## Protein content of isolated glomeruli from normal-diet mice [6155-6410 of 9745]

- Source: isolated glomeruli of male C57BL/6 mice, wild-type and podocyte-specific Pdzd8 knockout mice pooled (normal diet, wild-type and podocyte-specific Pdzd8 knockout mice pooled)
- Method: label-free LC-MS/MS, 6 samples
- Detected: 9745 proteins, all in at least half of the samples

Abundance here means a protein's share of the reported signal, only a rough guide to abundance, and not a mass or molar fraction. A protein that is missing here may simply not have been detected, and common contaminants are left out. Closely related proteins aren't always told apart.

Protein CTLA-2-alpha (Ctla2a): 5.3 ppm; Atrial natriuretic peptide receptor 2 (Npr2): 5.3 ppm; Complement C1s-1 subcomponent (C1s1): 5.3 ppm; FLYWCH-type zinc finger-containing protein 1 (Flywch1): 5.3 ppm; 2-hydroxyacyl-CoA lyase 1 (Hacl1): 5.3 ppm; Translocating chain-associated membrane protein 2 (Tram2): 5.2 ppm; Ciliary neurotrophic factor (Cntf): 5.2 ppm; GDP-D-glucose phosphorylase 1 (Gdpgp1): 5.2 ppm; 1-acyl-sn-glycerol-3-phosphate acyltransferase epsilon (Agpat5): 5.2 ppm; Maltase-glucoamylase (Mgam): 5.2 ppm; Diphthine methyltransferase (Dph7): 5.2 ppm; Activating signal cointegrator 1 (Trip4): 5.2 ppm; ETS-related transcription factor Elf-2 (Elf2): 5.2 ppm.
Protein max (Max): 5.2 ppm; ATP-binding cassette sub-family G member 1 (Abcg1): 5.2 ppm; P2R1A-PPP2R2A-interacting phosphatase regulator 1 (Pabir1): 5.2 ppm; DNA-binding protein SMUBP-2 (Ighmbp2): 5.2 ppm; [F-actin]-monooxygenase MICAL2 (Mical2): 5.2 ppm; AN1-type zinc finger protein 3 (Zfand3): 5.2 ppm; Pleckstrin homology-like domain family A member 3 (Phlda3): 5.2 ppm; Lysophospholipase D GDPD1 (Gdpd1): 5.2 ppm; Protein phosphatase 1L (Ppm1l): 5.2 ppm; Macoilin (Maco1): 5.2 ppm; Rap1 GTPase-activating protein 1 (Rap1gap): 5.2 ppm; Alpha-1,3-mannosyl-glycoprotein 4-beta-N-acetylglucosaminyltransferase A (Mgat4a): 5.2 ppm; Succinyl-CoA:glutarate CoA-transferase (Sugct): 5.2 ppm.
Protein YIPF5 (Yipf5): 5.2 ppm; Cell growth regulator with RING finger domain protein 1 (Cgrrf1): 5.2 ppm; CCR4-NOT transcription complex subunit 4 (Cnot4): 5.2 ppm; Ankyrin repeat domain-containing protein 11 (Ankrd11): 5.2 ppm; E3 SUMO-protein ligase PIAS2 (Pias2): 5.2 ppm; Integrin alpha-M (Itgam): 5.2 ppm; G1/S-specific cyclin-D3 (Ccnd3): 5.2 ppm; 3 beta-hydroxysteroid dehydrogenase type 7 (Hsd3b7): 5.2 ppm; Nuclear receptor subfamily 2 group F member 6 (Nr2f6): 5.2 ppm; P2Y purinoceptor 1 (P2ry1): 5.2 ppm; Protein phosphatase EYA3 (Eya3): 5.1 ppm; GTP-binding protein 2 (Gtpbp2): 5.1 ppm; TBC1 domain family member 14 (Tbc1d14): 5.1 ppm.
3 beta-hydroxysteroid dehydrogenase/Delta 5-->4-isomerase type 3 (Hsd3b3): 5.1 ppm; FAD-linked sulfhydryl oxidase ALR (Gfer): 5.1 ppm; Proteasome assembly chaperone 3 (Psmg3): 5.1 ppm; Gigaxonin (Gan): 5.1 ppm; Protein HEG homolog 1 (Heg1): 5.1 ppm; Acetylcholinesterase (Ache): 5.1 ppm; IgLON family member 5 (Iglon5): 5.1 ppm; F-box/LRR-repeat protein 17 (Fbxl17): 5.1 ppm; Keratin, type II cytoskeletal 8 (Krt8): 5.1 ppm; GTPase IMAP family member 6 (Gimap6): 5.1 ppm; Serine/threonine-protein kinase RIO1 (Riok1): 5.1 ppm; Dual specificity calcium/calmodulin-dependent 3',5'-cyclic nucleotide phosphodiesterase 1A (Pde1a): 5.1 ppm; Sodium channel modifier 1 (Scnm1): 5.1 ppm.
Peptidyl-prolyl cis-trans isomerase FKBP11 (Fkbp11): 5.1 ppm; Inositol hexakisphosphate and diphosphoinositol-pentakisphosphate kinase 1 (Ppip5k1): 5.1 ppm; 1-phosphatidylinositol 4,5-bisphosphate phosphodiesterase beta-2 (Plcb2): 5.1 ppm; PAX-interacting protein 1 (Paxip1): 5.1 ppm; Fermitin family homolog 1 (Fermt1): 5.1 ppm; Transmembrane protein 223 (Tmem223): 5.1 ppm; Neuralized-like protein 4 (Neurl4): 5.1 ppm; Teneurin-3 (Tenm3): 5.1 ppm; Ubiquitin carboxyl-terminal hydrolase 40 (Usp40): 5.1 ppm; Formylglycine-generating enzyme (Sumf1): 5 ppm; Protein SCO2 homolog, mitochondrial (Sco2): 5 ppm; TOG array regulator of axonemal microtubules protein 1 (Togaram1): 5 ppm; Insulin receptor substrate 2 (Irs2): 5 ppm.
Mothers against decapentaplegic homolog 6 (Smad6): 5 ppm; RNA-binding protein 45 (Rbm45): 5 ppm; PGAP2-interacting protein (Cwh43): 5 ppm; Induced myeloid leukemia cell differentiation protein Mcl-1 homolog (Mcl1): 5 ppm; Leucine-rich repeat and calponin homology domain-containing protein 4 (Lrch4): 5 ppm; U3 small nucleolar RNA-associated protein 25 homolog (Utp25): 5 ppm; [Pyruvate dehydrogenase [acetyl-transferring]]-phosphatase 2, mitochondrial (Pdp2): 5 ppm; Protein phosphatase 1 regulatory inhibitor subunit 16B (Ppp1r16b): 5 ppm; Glycylpeptide N-tetradecanoyltransferase 2 (Nmt2): 5 ppm; Armadillo repeat-containing X-linked protein 2 (Armcx2): 5 ppm; Uncharacterized protein C1orf50 homolog (Q5EBG8): 5 ppm; Tetratricopeptide repeat protein 8 (Ttc8): 5 ppm; Telomeric repeat-binding factor 2-interacting protein 1 (Terf2ip): 5 ppm.
Protein AATF (Aatf): 5 ppm; Multiple inositol polyphosphate phosphatase 1 (Minpp1): 5 ppm; Transcription factor EB (Tfeb): 5 ppm; 5-azacytidine-induced protein 2 (Azi2): 5 ppm; Uncharacterized aarF domain-containing protein kinase 5 (Adck5): 5 ppm; Importin-13 (Ipo13): 5 ppm; Centrosomal protein of 104 kDa (Cep104): 5 ppm; Dolichyl pyrophosphate Glc1Man9GlcNAc2 alpha-1,3-glucosyltransferase (Alg8): 5 ppm; Mitochondrial import inner membrane translocase subunit Tim23 (Timm23): 5 ppm; Nonsense-mediated mRNA decay factor SMG9 (Smg9): 5 ppm; Zinc finger protein 280C (Znf280c): 5 ppm; Transmembrane protein 177 (Tmem177): 5 ppm; tRNA-splicing endonuclease subunit Sen2 (Tsen2): 5 ppm.
Nucleolar protein 8 (Nol8): 5 ppm; Zinc finger protein 384 (Zfp384): 5 ppm; Kelch domain-containing protein 4 (Klhdc4): 5 ppm; ER lumen protein-retaining receptor 2 (Kdelr2): 4.9 ppm; Zinc finger protein 871 (Zfp871): 4.9 ppm; GPN-loop GTPase 1 (Gpn1): 4.9 ppm; Transmembrane protein 14C (Tmem14c): 4.9 ppm; Uncharacterized protein C1orf122 homolog (B1ARW8): 4.9 ppm; TLC domain-containing protein 1 (Tlcd1): 4.9 ppm, seen in 4 of 6; Lysine-specific demethylase 9 (Rsbn1): 4.9 ppm; Nuclear receptor coactivator 1 (Ncoa1): 4.9 ppm; Large ribosomal subunit protein mL43 (Mrpl43): 4.9 ppm; Myocardin-related transcription factor A (Mrtfa): 4.9 ppm.
Probable helicase senataxin (Setx): 4.9 ppm; Ankyrin-2 (Ank2): 4.9 ppm; Methionine--tRNA ligase, mitochondrial (Mars2): 4.9 ppm; Mediator of RNA polymerase II transcription subunit 13 (Med13): 4.9 ppm; Testis-expressed protein 2 (Tex2): 4.9 ppm; Vang-like protein 2 (Vangl2): 4.9 ppm; GTP cyclohydrolase 1 feedback regulatory protein (Gchfr): 4.9 ppm; Protein phosphatase 1E (Ppm1e): 4.9 ppm; Queuine tRNA-ribosyltransferase catalytic subunit 1 (Qtrt1): 4.9 ppm; Phosphatidylserine synthase 2 (Ptdss2): 4.9 ppm; FERM domain-containing protein 4B (Frmd4b): 4.9 ppm; F-box/LRR-repeat protein 8 (Fbxl8): 4.9 ppm; Alanine aminotransferase 1 (Gpt): 4.9 ppm.
Cathepsin G (Ctsg): 4.9 ppm; Arylsulfatase A (Arsa): 4.9 ppm; Segment polarity protein dishevelled homolog DVL-2 (Dvl2): 4.9 ppm; Large ribosomal subunit protein bL17m (Mrpl17): 4.8 ppm; DNA excision repair protein ERCC-5 (Ercc5): 4.8 ppm; Protein BANP (Banp): 4.8 ppm; Protein FAM98A (Fam98a): 4.8 ppm; Sigma non-opioid intracellular receptor 1 (Sigmar1): 4.8 ppm; Immunoglobulin heavy variable 11-1 (Ighv11-1): 4.8 ppm; Ubiquitin-conjugating enzyme E2 H (Ube2h): 4.8 ppm; MAP kinase-activating death domain protein (Madd): 4.8 ppm; Nucleolar complex protein 2 homolog (Noc2l): 4.8 ppm; DNA repair protein SWI5 homolog (Swi5): 4.8 ppm.
TELO2-interacting protein 2 (Tti2): 4.8 ppm; Transforming growth factor beta activator LRRC32 (Lrrc32): 4.8 ppm; Pre-B-cell leukemia transcription factor 1 (Pbx1): 4.8 ppm; U3 small nucleolar ribonucleoprotein protein MPP10 (Mphosph10): 4.8 ppm; Tetratricopeptide repeat protein 39B (Ttc39b): 4.8 ppm; DET1- and DDB1-associated protein 1 (Dda1): 4.8 ppm; Mediator of RNA polymerase II transcription subunit 18 (Med18): 4.8 ppm; Liver carboxylesterase 1 (Ces1): 4.8 ppm; Myb/SANT-like DNA-binding domain-containing protein 4 (Msantd4): 4.8 ppm; WD repeat and FYVE domain-containing protein 2 (Wdfy2): 4.8 ppm; Transport and Golgi organization 2 homolog (Tango2): 4.8 ppm; Myb/SANT-like DNA-binding domain-containing protein 2 (Msantd2): 4.8 ppm; E3 ubiquitin-protein ligase RNF168 (Rnf168): 4.8 ppm.
MAM domain-containing protein 2 (Mamdc2): 4.8 ppm; Chemokine subfamily B Cys-X-Cys (Ppbp): 4.8 ppm; Islet cell autoantigen 1 (Ica1): 4.8 ppm; Calcium uptake protein 3, mitochondrial (Micu3): 4.8 ppm; Bcl-2-related ovarian killer protein (Bok): 4.8 ppm; ER membrane protein complex subunit 9 (Emc9): 4.8 ppm; Small ribosomal subunit protein mS40 (Mrps18b): 4.8 ppm; ERO1-like protein beta (Ero1b): 4.8 ppm; Protrudin (Zfyve27): 4.8 ppm; Pantetheinase (Vnn1): 4.8 ppm; Synaptogyrin-3 (Syngr3): 4.8 ppm; Transcription factor HIVEP2 (Hivep2): 4.8 ppm; Leucine-rich repeat-containing protein 45 (Lrrc45): 4.8 ppm.
Hsp90 co-chaperone Cdc37-like 1 (Cdc37l1): 4.8 ppm; Mitochondrial tRNA methylthiotransferase CDK5RAP1 (Cdk5rap1): 4.8 ppm; Ectonucleoside triphosphate diphosphohydrolase 4 (Entpd4): 4.8 ppm; Glycosylated lysosomal membrane protein (Glmp): 4.7 ppm; Prolyl 3-hydroxylase OGFOD1 (Ogfod1): 4.7 ppm; Vacuolar fusion protein MON1 homolog B (Mon1b): 4.7 ppm; Myotonin-protein kinase (Dmpk): 4.7 ppm; Protein FAM110A (Fam110a): 4.7 ppm; Meiosis regulator and mRNA stability factor 1 (Marf1): 4.7 ppm; Ankyrin repeat domain-containing protein 33B (Ankrd33b): 4.7 ppm; Netrin receptor UNC5C (Unc5c): 4.7 ppm; AP-4 complex subunit mu-1 (Ap4m1): 4.7 ppm; E3 ubiquitin-protein ligase Rnf220 (Rnf220): 4.7 ppm.
Pseudouridylate synthase PUS7L (Pus7l): 4.7 ppm; RCC1 domain-containing protein 1 (Rccd1): 4.7 ppm; Inter-alpha-trypsin inhibitor heavy chain H1 (Itih1): 4.7 ppm; Mediator of RNA polymerase II transcription subunit 22 (Med22): 4.7 ppm; Protein YIF1A (Yif1a): 4.7 ppm; Actin-related protein 3B (Actr3b): 4.7 ppm; Iron-responsive element-binding protein 2 (Ireb2): 4.7 ppm; Tumor protein p53-inducible protein 11 (Trp53i11): 4.7 ppm; Katanin p60 ATPase-containing subunit A-like 1 (Katnal1): 4.7 ppm; NEDD4 family-interacting protein 1 (Ndfip1): 4.7 ppm; Pre-mRNA-splicing factor 38B (Prpf38b): 4.7 ppm; AN1-type zinc finger protein 2B (Zfand2b): 4.7 ppm; Glutaredoxin-related protein 5, mitochondrial (Glrx5): 4.7 ppm.
NADH-ubiquinone oxidoreductase chain 5 (Mtnd5): 4.7 ppm; Vimentin-type intermediate filament-associated coiled-coil protein (Vmac): 4.7 ppm; Cilia- and flagella-associated protein 410 (Cfap410): 4.7 ppm; Anaphase-promoting complex subunit 13 (Anapc13): 4.7 ppm; MSL complex subunit 3 (Msl3): 4.7 ppm; SWI/SNF-related matrix-associated actin-dependent regulator of chromatin subfamily A member 1 (Smarca1): 4.7 ppm; Glutamate-rich WD repeat-containing protein 1 (Grwd1): 4.7 ppm; GTP-binding protein 10 (Gtpbp10): 4.7 ppm; H(+)/Cl(-) exchange transporter 5 (Clcn5): 4.7 ppm; WD repeat-containing protein 76 (Wdr76): 4.7 ppm; ADP-ribosylation factor-like protein 13B (Arl13b): 4.7 ppm; Peroxisomal membrane protein PEX16 (Pex16): 4.7 ppm; DCN1-like protein 3 (Dcun1d3): 4.7 ppm.
AP-5 complex subunit beta-1 (Ap5b1): 4.7 ppm; Protein amnionless (Amn): 4.7 ppm; Zinc finger protein 346 (Znf346): 4.7 ppm; Glucocorticoid modulatory element-binding protein 1 (Gmeb1): 4.6 ppm; Atypical kinase COQ8B, mitochondrial (Coq8b): 4.6 ppm; Nucleolar protein 16 (Nop16): 4.6 ppm; LRAT domain-containing 1 (Lratd2): 4.6 ppm; Coiled-coil domain-containing protein 167 (Ccdc167): 4.6 ppm; Multiple epidermal growth factor-like domains protein 8 (Megf8): 4.6 ppm; EEIG family member 2 (Eeig2): 4.6 ppm; Bromodomain adjacent to zinc finger domain protein 2B (Baz2b): 4.6 ppm; Rho guanine nucleotide exchange factor 3 (Arhgef3): 4.6 ppm; Fibroblast growth factor receptor 1 (Fgfr1): 4.6 ppm.
Endothelin receptor type B (Ednrb): 4.6 ppm; Protein cereblon (Crbn): 4.6 ppm; Matrix metalloproteinase-23 (Mmp23): 4.6 ppm; Peroxisomal membrane protein 2 (Pxmp2): 4.6 ppm; Adiponectin (Adipoq): 4.6 ppm; Unconventional myosin-Ig (Myo1g): 4.6 ppm; Coiled-coil domain-containing protein 117 (Ccdc117): 4.6 ppm; Signal transducer and activator of transcription 5B (Stat5b): 4.6 ppm; Ras association domain-containing protein 1 (Rassf1): 4.6 ppm; Frizzled-7 (Fzd7): 4.6 ppm; RISC-loading complex subunit TARBP2 (Tarbp2): 4.6 ppm; ETS domain-containing protein Elk-3 (Elk3): 4.6 ppm; Elongation factor Ts, mitochondrial (Tsfm): 4.6 ppm.
Transmembrane protein 256 (Tmem256): 4.6 ppm; Gamma-tubulin complex component 5 (Tubgcp5): 4.6 ppm; Nuclear envelope phosphatase-regulatory subunit 1 (Cnep1r1): 4.6 ppm; Peroxisomal targeting signal 2 receptor (Pex7): 4.6 ppm; Retinoic acid receptor RXR-alpha (Rxra): 4.6 ppm; Patatin-like phospholipase domain-containing protein 2 (Pnpla2): 4.6 ppm; CDKN2AIP N-terminal-like protein (Cdkn2aipnl): 4.6 ppm; Retinal dehydrogenase 2 (Aldh1a2): 4.6 ppm; PAK4-inhibitor INKA1 (Inka1): 4.6 ppm; Nucleolar MIF4G domain-containing protein 1 (Nom1): 4.6 ppm; Guided entry of tail-anchored proteins factor 1 (Get1): 4.6 ppm; PHD finger protein 20-like protein 1 (Phf20l1): 4.6 ppm; Large ribosomal subunit protein bL27m (Mrpl27): 4.6 ppm.
Rho guanine nucleotide exchange factor 28 (Arhgef28): 4.5 ppm; Transcriptional adapter (Tada2b): 4.5 ppm; Glycerophosphoinositol inositolphosphodiesterase GDPD2 (Gdpd2): 4.5 ppm; BLOC-2 complex member HPS3 (Hps3): 4.5 ppm; Ribonuclease P protein subunit p38 (Rpp38): 4.5 ppm; Sphingosine-1-phosphate phosphatase 1 (Sgpp1): 4.5 ppm; Ras-related protein Rab-17 (Rab17): 4.5 ppm; ATP synthase subunit s, mitochondrial (Dmac2l): 4.5 ppm; Probable gluconokinase (Idnk): 4.5 ppm; NADH-ubiquinone oxidoreductase chain 1 (Mtnd1): 4.5 ppm; Xaa-Pro aminopeptidase 3 (Xpnpep3): 4.5 ppm; Neuroserpin (Serpini1): 4.5 ppm; Transcobalamin-2 (Tcn2): 4.5 ppm.
RNA 3'-terminal phosphate cyclase-like protein (Rcl1): 4.5 ppm; RELT-like protein 1 (Rell1): 4.5 ppm; Telomerase protein component 1 (Tep1): 4.5 ppm; Armadillo repeat-containing X-linked protein 1 (Armcx1): 4.5 ppm; Lysine-specific demethylase 5B (Kdm5b): 4.5 ppm; tRNA N(3)-cytidine methyltransferase METTL2 (Mettl2): 4.5 ppm; Transcriptional and immune response regulator (Tcim): 4.5 ppm; Serum response factor (Srf): 4.5 ppm; Cyclin-dependent kinase 7 (Cdk7): 4.5 ppm.